Title: Pex5 (Peroxisomal targeting signal 1 receptor) in Mus musculus

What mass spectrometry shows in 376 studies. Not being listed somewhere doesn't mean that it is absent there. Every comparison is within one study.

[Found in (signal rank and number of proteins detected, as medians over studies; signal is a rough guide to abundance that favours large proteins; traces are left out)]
* immortalized macrophages	#860 of 4900 (1 study)
* mini-oocytes	#980 of 6000 (1 study)
* full-grown oocytes	#980 of 3200 (2 studies, 940 to 1000)
* cortical neurons (Mus musculus with West Nile virus)	#1200 of 4800 (1 study)
* ML-1 cells	#1500 of 7000 (1 study)
* MII oocytes	#1400 of 5200 (3 studies, 1200 to 2000)
* liver	#1600 of 4900 (81 studies, middle half 1300 to 1900)
* hepatocytes	#1400 of 3900 (5 studies, 740 to 2800)
* late 1-cell embryo	#1800 of 5200 (2 studies, 1200 to 2300)
* CLU177 cells	#1700 of 4100 (1 study)
* primary hepatocytes	#1900 of 4900 (2 studies, 1100 to 2600)
* 1-cell embryo	#1300 of 2500 (1 study)
* C2C12 cells	#2100 of 6100 (2 studies, 1800 to 2400)
* glomerulus	#2300 of 7200 (2 studies, 2300 to 2400)
* late 2-cell embryo	#2000 of 5200 (2 studies, 1500 to 2500)
* pericytes	#2000 of 5000 (1 study)
* oocytes	#1700 of 3600 (2 studies, 1500 to 1900)
* lung fibroblasts	#2300 of 7100 (1 study)
* dorsal root ganglion	#2700 of 8800 (2 studies, 1800 to 3500)
* skin fibroblasts	#2100 of 5400 (1 study)
* mast cells	#2300 of 6600 (1 study)
* embryo head	#2500 of 7400 (1 study)
* hippocampal neurons	#2500 of 7300 (2 studies, 2000 to 2900)
* embryonic cerebral cortex	#2300 of 6200 (2 studies, 2100 to 2500)
* NIH-3T3 cells	#2100 of 5300 (6 studies, 1800 to 3100)
* cortical neurons	#2200 of 5500 (7 studies, 1400 to 3300)
* brown adipose tissue	#2200 of 5300 (6 studies, 1200 to 3300)
* pluripotent stem cells	#2500 of 7000 (1 study)
* primary neurons	#2900 of 9200 (1 study)
* testis	#2700 of 7800 (4 studies, 260 to 3900)
* morula	#2000 of 4300 (2 studies)
* podocytes	#2600 of 7400 (1 study)
* Y1 cells	#1800 of 3400 (1 study)
* primary myoblasts	#2200 of 5000 (2 studies, 1600 to 2800)
* iKras PDAC cells	#2300 of 5100 (1 study)
* embryonic fibroblasts	#2600 of 6400 (17 studies, middle half 2100 to 2900)
* oocytes and preimplantation embryos	#1700 of 2600 (1 study)
* AML cells	#2400 of 5600 (1 study)
* neocortex	#2400 of 5100 (1 study)
* intestine	#2900 of 7800 (2 studies, 2000 to 3900)
* retina	#2800 of 7300 (3 studies, 2800 to 3300)
* glomeruli	#3300 of 9700 (1 study)
* granulosa cells	#1900 of 3200 (1 study)
* adipose tissue	#2700 of 6500 (1 study)
* gonadal adipose tissue	#2700 of 6400 (1 study)
* midbrain	#2400 of 5100 (1 study)
* cortical astrocytes	#2800 of 6500 (1 study)
* kidney tubules	#2700 of 6100 (2 studies, 2600 to 2800)
* epididymal white adipose tissue	#2600 of 5500 (4 studies, 1900 to 2800)
* sciatic nerve	#2800 of 6400 (5 studies, 2000 to 4600)
* peritoneal macrophages	#2900 of 6800 (1 study)
* blood progenitor cells	#3300 of 8300 (1 study)
* LM3 cells	#2800 of 5800 (1 study)
* hepatoma cells	#3400 of 8600 (1 study)
* subcutaneous adipose tissue	#2900 of 6200 (2 studies, 1900 to 3900)
* striatum	#2900 of 6100 (4 studies, 1500 to 3700)
* cerebellum	#2900 of 6300 (6 studies, 1400 to 4100)
* embryonic stem cells	#2600 of 5200 (21 studies, middle half 2100 to 3100)
* pancreas	#3200 of 7400 (2 studies, 3100 to 3300)
* blastocyst	#2500 of 4400 (3 studies, 2200 to 2900)
* colon epithelial cells	#3200 of 7300 (2 studies, 2900 to 3400)
* splenic red pulp macrophages	#3000 of 6400 (1 study)
* pancreatic epithelial cells	#2700 of 5400 (1 study)
* mixed forebrain culture	#2200 of 3300 (1 study)
* preMegE bone marrow progenitors	#2400 of 4200 (1 study)
* B16-F10 cells	#3200 of 7400 (1 study)
* fibroblasts	#3000 of 6400 (2 studies, 3000 to 3100)
* paw skin	#3200 of 6900 (2 studies, 1900 to 4400)
* visceral adipose tissue	#3000 of 6300 (2 studies, 2400 to 3700)
* muscle	#2300 of 3500 (2 studies, 2200 to 2300)
* subcutaneous white adipose tissue	#3000 of 6100 (3 studies, 2700 to 3300)
* thalamus	#3600 of 8800 (1 study)
* gonadal white adipocytes	#3400 of 7600 (1 study)
* N9 microglia	#3100 of 6300 (1 study)
* GT1-7 cells	#2400 of 3700 (1 study)
* prefrontal cortex	#3100 of 6200 (1 study)
* naive CD4+ T cells	#2600 of 4500 (1 study)
* kidney	#3000 of 5800 (18 studies, middle half 2600 to 3200)
* B cells	#3300 of 7000 (2 studies, 2200 to 4400)
* neuroblastoma tumor	#3600 of 8200 (2 studies, 3400 to 3800)
* spermatogonia	#3400 of 7300 (1 study)
* activated CD4+ T cells	#2600 of 4400 (1 study)
* aorta	#2600 of 4400 (3 studies, 2400 to 2800)
* lung neutrophils	#2600 of 4200 (1 study)
* bone marrow inflammatory monocytes	#3300 of 6700 (1 study)
* bone marrow neutrophils	#2600 of 4200 (1 study)
* ovary	#3300 of 6900 (2 studies, 2600 to 4000)
* BV-2 cells	#3400 of 7100 (2 studies, 2400 to 4400)
* marginal zone B cells	#2800 of 4900 (1 study)
* splenic marginal zone B cells	#2800 of 4900 (1 study)
* spermatocytes	#3400 of 7000 (1 study)
* liver-recruited macrophages	#2800 of 4600 (1 study)
* natural killer cells	#2800 of 4600 (1 study)
* mesangial cells	#2400 of 3500 (1 study)
* brain	#3200 of 6000 (23 studies, middle half 2700 to 3700)
* frontal cortex	#3000 of 5400 (2 studies, 2900 to 3100)
* heart	#3100 of 5700 (8 studies, middle half 2700 to 3500)
* hippocampus	#3300 of 6300 (16 studies, middle half 2800 to 3700)
* preCFU-E bone marrow progenitors	#2800 of 4400 (1 study)
* hippocampal CA pyramidal cell layer	#2600 of 3800 (1 study)
* cytotoxic T cells	#3500 of 6800 (3 studies, 2500 to 4500)
* pancreatic cancer cells	#3600 of 7100 (1 study)
* activated B cells	#3800 of 7800 (2 studies, 3700 to 3900)
* diaphragm	#3300 of 6100 (1 study)
* hypothalamus	#3400 of 6300 (5 studies, 2700 to 4200)
* Hepa 1-6 cells	#3800 of 7800 (1 study)
* microglia	#3500 of 6700 (6 studies, 2200 to 4800)
* cerebral cortex	#3600 of 6800 (7 studies, 2100 to 4700)
* round spermatids	#3700 of 7000 (1 study)
* C2C12 myotubes	#3200 of 5300 (2 studies, 2100 to 4400)
* mIMCD-3 cells	#3200 of 5100 (2 studies)
* calvaria	#3000 of 4600 (1 study)
* Ba/F3 cells	#3300 of 5300 (2 studies, 3000 to 3500)
* spleen	#3900 of 7500 (9 studies, middle half 2800 to 4400)
* dentate gyrus	#3100 of 4700 (1 study)
* bone marrow monocytes	#2900 of 4200 (1 study)
* retinal progenitor cells	#3100 of 4700 (1 study)
* spinal cord stem cell cultures	#4000 of 7700 (1 study)
* bone marrow-derived macrophages	#3600 of 6400 (4 studies, 3500 to 4200)
* calvarial osteoblasts	#3200 of 4800 (1 study)
* immortalized bone marrow-derived macrophages	#3600 of 6300 (1 study)
* Th2 cells	#3800 of 7200 (2 studies, 2800 to 4900)
* muscle stem cells	#3800 of 6900 (1 study)
* NSC-34 cells	#3600 of 6300 (1 study)
* ileum	#3600 of 6100 (1 study)
* thymus	#4100 of 7900 (2 studies, 3800 to 4300)
* head	#3500 of 5800 (1 study)
* lung adenocarcinoma cells	#3400 of 5500 (1 study)
* CD4+ T cells	#3900 of 7200 (4 studies, 3300 to 5300)
* forearm bone	#3700 of 6400 (1 study)
* femur	#3800 of 6200 (1 study)
* distal colon	#3700 of 6000 (1 study)
* pancreatic cancer organoids	#3500 of 5100 (1 study)
* colon epithelium (Mus musculus with Citrobacter rodentium)	#3800 of 6300 (1 study)
* kidney glomerulus	#4500 of 8800 (1 study)
* posterior presomitic mesoderm	#4200 of 7400 (1 study)
* pelvis	#3800 of 6100 (1 study)
* astrocytes	#4000 of 6800 (2 studies, 3400 to 4600)
* cortex	#4000 of 6700 (1 study)
* tenocytes	#3800 of 6200 (1 study)
* B16 cells	#3700 of 5600 (1 study)
* E0771 cells	#3800 of 6000 (1 study)
* colon	#4400 of 8200 (4 studies, 2100 to 5300)
* gastruloids	#3500 of 5000 (1 study)
* stomach	#4300 of 7700 (3 studies, 4200 to 4800)
* proximal colon	#3900 of 5900 (1 study)
* liver sinusoidal endothelial cells	#4100 of 6500 (1 study)
* pancreatic islets	#3900 of 5900 (3 studies, 3300 to 4900)
* brain endothelial cells	#4400 of 7200 (1 study)
* γδT17 cells	#4000 of 6100 (1 study)
* lung	#4300 of 7000 (9 studies, middle half 2600 to 4700)
* cultured microglia	#4400 of 7000 (1 study)
* MH22a cells	#4100 of 6300 (1 study)
* anterior presomitic mesoderm	#4500 of 7500 (1 study)
* small cell lung cancer cells	#4000 of 5700 (1 study)
* J774A.1 cells	#4000 of 5900 (1 study)
* somites	#4600 of 7500 (1 study)
* IMG microglial cells	#4800 of 8100 (1 study)
* spinal cord macrophages	#4800 of 8400 (1 study)
* hematopoietic progenitor cells	#4300 of 6600 (1 study)
* CD8+ T cells	#4500 of 7100 (6 studies, 3600 to 5400)
* cardiac outflow tract	#4400 of 6200 (1 study)
* small intestine	#4600 of 6900 (1 study)
* large intestine	#4800 of 7300 (1 study)
* T cells	#5200 of 7400 (1 study)
* MIN6 cells	#5800 of 8300 (1 study)

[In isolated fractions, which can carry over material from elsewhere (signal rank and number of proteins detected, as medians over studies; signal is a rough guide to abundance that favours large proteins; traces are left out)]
* liver, extracellular matrix	#490 of 2800 (1 study)
* liver, cytoplasm	#1200 of 6600 (1 study)
* primary myoblasts, cytoplasm	#980 of 3800 (1 study)
* liver, nuclear extract	#1400 of 6500 (1 study)
* C2C12 cells, cytoplasm	#1900 of 6900 (1 study)
* cerebral cortex, synaptoneurosomes	#2500 of 8600 (1 study)

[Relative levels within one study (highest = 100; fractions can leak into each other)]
* liver 100, kidney 50, brain 42
* liver 100, kidney 50, brain 47
* liver 100, gonadal adipose tissue 66, subcutaneous white adipose tissue 60, kidney 58, down to large intestine 27
* dorsal root ganglion 100, paw skin 90, dorsal spinal cord 87, sciatic nerve 31
* fractions of neural stem cells: cytosol 100, whole 87, nucleus 49
* fractions of 4T1 cells: 2800 g pellet 100, blebbisomes 88, motile vesicles 63, large extracellular vesicles 61, down to small extracellular vesicles 36

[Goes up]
* activated vs naive, in primary B cells from mouse lymph nodes: 1.8x (n=3)
* LPS and IL-4 (24 h) vs naive, in CD19+ B cells sorted from lymph nodes of adult C57BL/6 mice: 1.8x (n=3)
* anti-IgM + anti-CD40 + IL-4 (40 h) vs naive, in B cells purified from lymph nodes of adult C57BL/6 mice: 1.7x (n=3)
* anti-IgM + IL-4 (40 h) vs naive, in B cells purified from lymph nodes of adult C57BL/6 mice: 1.6x (n=3)
* mTOR inhibitor (5 days) vs normal E4.5, in single pre-implantation mouse embryos: 1.6x (n=4)
* 96 h vs 0 h, in mouse embryonic stem cell-derived gastruloids: 1.6x (n=3)
* 120 h vs 0 h, in mouse embryonic stem cell-derived gastruloids: 1.6x (n=3)
* high-fat diet-induced obesity vs chow-fed control, in inguinal white adipose tissue of adult male C57BL/6J mice: 1.7x (n=5)
* differentiated enterocyte-like state (Wnt inhibition with IWP-2) vs crypt-like state (Wnt stimulation with CHIR99021), in mini-gut organoids grown from mouse Lgr5+ intestinal stem cells in Matrigel: 2.1x (n=3)
* differentiated (Wnt inhibition, IWP-2) vs crypt-like (Wnt stimulation, CHIR99021), in mini-gut organoids grown in Matrigel from mouse Lgr5+ intestinal stem cells: 2.1x (n=3)
* ethanol vs untreated, in wild-type cells, in mouse kidney medullary (KM) cells: 2.6x (n=3)
* 4 weeks vs 1 week of age, in liver of C57BL/6J mice: 1.9x (n=10)
* postnatal day 5 vs day 2, in oocytes isolated from mouse ovaries: 6.2x (n=6)
* postnatal day 10 vs day 5, in oocytes isolated from mouse ovaries: 1.6x (n=6)
* p300/CBP double knockout (day 5) vs wild type, in tibialis anterior skeletal muscle of adult mice: 1.7x (n=3)

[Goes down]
* blastocyst vs full-grown oocyte, in blastocysts from C57BL/6J female x PWK/PhJ male mice, cultured in vitro from 8-cell embryos vs full-grown oocytes of C57BL/6J female mice: 8.9x (n=2)
* wild-type C. rodentium-attached cells (6 dpi) vs uninfected, in EpCAM+ colonic epithelial cells sorted from distal colon of C57BL/6 mice: 1.5x (n=3)
* CRM12 C. rodentium-attached cells (6 dpi) vs uninfected, in EpCAM+ colonic epithelial cells sorted from distal colon of C57BL/6 mice: 1.5x (n=3)
* 72 h of epiblast-like cell induction vs untreated, in mouse embryonic stem cells (E14TG2a) differentiated towards epiblast-like cells: 1.8x (n=4)
* serum/LIF steady state vs 2iL ground state, in mouse E14Tg2a embryonic stem cells: 1.8x (n=3)
* 2iL to serum/LIF for 7 days vs 2iL, in mouse E14Tg2a embryonic stem cells: 1.8x (n=3)
* hypoxia (2% O2, 7 days) vs normoxia (20% O2), in mouse E14 embryonic stem cells cultured without feeders: 1.9x (n=2)
* 4 weeks high-fat diet then 4 weeks chow vs 8 weeks regular chow, in epididymal visceral white adipose tissue of mice: 2.5x (n=5)
* DEN-induced tumor vs saline-treated liver, in mitochondria isolated from liver of adult C3H/HeJ mice: 1.6x (n=8)
* Apc/Smad4 intestinal cancer cachexia vs wild-type littermates, females, in liver of C57BL/6N-background mice: 1.3x (n=2)
* CCl4 vs olive oil control, in liver of male C57BL/6 mice: 1.3x (n=3)
* Suox knockout vs wild type, in liver of mice: 1.8x (n=5)
* liver-specific Lonp1 knockout vs wild type, in liver of mice: 1.7x (n=3)
* osmotic stress (sucrose 450 mosm/L, 24 h) vs control medium, both Bpgm knockdown, in mouse embryonic fibroblast (MEF) cells: quantified only in siBPGM control (n=5)
* postnatal day 15 vs day 10, in oocytes isolated from mouse ovaries: 1.8x (n=6)
* 24 h 2D culture of primary hepatocytes vs whole liver, in primary hepatocytes isolated from liver of adult male C57BL/6NTac mice and 2D-cultured vs liver of adult male C57BL/6NTac mice: 2.6x (n=8)

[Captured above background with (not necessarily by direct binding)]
* anti-MYT1L pull-down vs IgG control, in wild-type mice, in immunoprecipitates from brain hemispheres of newborn (P0) mice: quantified only in WT MYT1L IP (n=3)
* anti-MYT1L pull-down vs IgG control, in heterozygous Myt1l mutant mice, in immunoprecipitates from brain hemispheres of newborn (P0) mice: quantified only in HET MYT1L IP (n=3)
* anti-MYT1L pull-down vs IgG control, in homozygous Myt1l mutant mice, in immunoprecipitates from brain hemispheres of newborn (P0) mice: quantified only in HOM MYT1L IP (n=3)
* Myc-BirA*-TRIM9 deltaRING pull-down vs Myc-BirA* alone, in streptavidin pull-downs of biotinylated proteins from cultured mouse embryonic cortical neurons: 3.2x (n=2)
* Myc-BirA*-TRIM67 deltaRING pull-down vs Myc-BirA* alone, in streptavidin pull-downs of biotinylated proteins from cultured mouse embryonic cortical neurons: 4.5x (n=2)
* Advillin-Cre TurboID vs Cre-negative control, both given biotin water, in streptavidin pull-downs from L3-L5 dorsal root ganglia of adult mice fed biotin water: quantified only in TurboID neurons (n=8)
* FLAG-Eif4a2 PTC pull-down vs empty FLAG vector, in anti-FLAG pull-downs from Eif4a2-knockout mouse embryonic stem cells: quantified only in Eif4a2 PTC (n=3)
* Homer1 intrabody-TurboID vs control TurboID, in biotinylated proteins captured from hippocampal CA1 pyramidal neurons of mice: 3.5x (n=4)
* TRF2 ChIP vs IgG ChIP, in ChIP pull-downs of crosslinked chromatin from mouse liver: 7.5x (n=4)
* R3 peptide pull-down vs A3 control peptide pull-down, in pull-downs with biotinylated peptides from sciatic nerve axoplasm of mice: 9.9x (n=3)
* B2 SINE 5' fragment RNA pull-down vs biotin-only pull-down, in sciatic nerve axoplasm of mice, pulled down with biotinylated RNA: 3.3x (n=3)
* B2 SINE 3' fragment RNA pull-down vs biotin-only pull-down, in sciatic nerve axoplasm of mice, pulled down with biotinylated RNA: 2.3x (n=3)
* PSD-targeted TurboID vs no TurboID, in streptavidin pull-downs from somatosensory cortex of Tlx3-Cre mice (layer 5 IT neurons): quantified only in Tlx3 PSD (n=2)
* PSD-targeted TurboID vs no TurboID, in streptavidin pull-downs from somatosensory cortex of Sim1-Cre mice (layer 5 PT neurons): quantified only in Sim1 PSD (n=2)

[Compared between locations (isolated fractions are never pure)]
* brain capillary fraction vs whole brain lysate, in Mus musculus: 1.6x lower (n=4)
* kidney vs liver, ZT4, in Mus musculus nuclear extract: 2.9x lower (n=3)
* kidney vs liver, ZT7, in Mus musculus nuclear extract: 2.3x lower (n=3)
* kidney vs liver, ZT10, in Mus musculus nuclear extract: 4x lower (n=3)
* liver vs brain, in Mus musculus: 2.4x higher (n=2)
* liver vs brain, in Mus musculus: 2.1x higher (n=2)
* lung vs liver, ZT7, in Mus musculus nuclear extract: 6.4x lower (n=3)
* lung vs liver, ZT10, in Mus musculus nuclear extract: 6.9x lower (n=3)
* mesangial cells vs endothelial cells, in Mus musculus: 3.9x higher (n=5)
* nucleus vs whole cell input, in mouse neural stem cells: 1.8x lower (n=4)
* nucleus vs cytosol, in mouse neural stem cells: 2x lower (n=4)

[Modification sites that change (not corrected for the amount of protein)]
* S167 phosphorylation (O09012): human ULK1 re-expression vs vector control, both starved in HBSS, in ULK1/ULK2 double knockout mouse embryonic fibroblasts: 2.4x higher (n=5)